Chlorocebus sabaeus Kinesin-like protein (KIF5B)

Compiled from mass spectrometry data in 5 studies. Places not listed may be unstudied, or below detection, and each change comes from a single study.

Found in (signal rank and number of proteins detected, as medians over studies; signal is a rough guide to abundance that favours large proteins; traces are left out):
- Vero E6 cells | #210 of 5100 (2 studies, 180 to 230)
- Vero E6 cells (Chlorocebus sabaeus with Severe acute respiratory syndrome coronavirus 2) | #290 of 4300 (4 studies, 120 to 430)
- COS-7 cells | #570 of 7900 (1 study)